Title: (thale cress) hypothetical protein (At1g09740) in Arabidopsis thaliana

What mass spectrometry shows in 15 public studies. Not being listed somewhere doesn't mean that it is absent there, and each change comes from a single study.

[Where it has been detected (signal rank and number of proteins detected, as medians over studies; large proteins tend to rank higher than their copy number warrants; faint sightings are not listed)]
* root: no. 790 of 5700 (4 studies, 200 to 1000)
* whole plant: no. 3400 of 7700 (2 studies, 2100 to 4800)
* seedling: no. 3000 of 5800 (5 studies, 1600 to 3600)
* seed: no. 4200 of 7800 (1 study)

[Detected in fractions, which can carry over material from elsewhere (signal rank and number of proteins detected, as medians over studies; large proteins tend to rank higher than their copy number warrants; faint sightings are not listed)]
* root, plasma membrane: no. 1300 of 4800 (1 study)

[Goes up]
* pNHP2 line vs wild type, in leaves of 28-day-old Arabidopsis thaliana plants: 1.6-fold (n=3)
* lincomycin vs untreated, in Col-0, in 6-day-old Arabidopsis thaliana Col-0 seedlings: 1.6-fold (n=3)
* var1-1 mutant vs wild type, under cold stress at 12 °C, in whole Arabidopsis thaliana plants: 3.2-fold (n=3)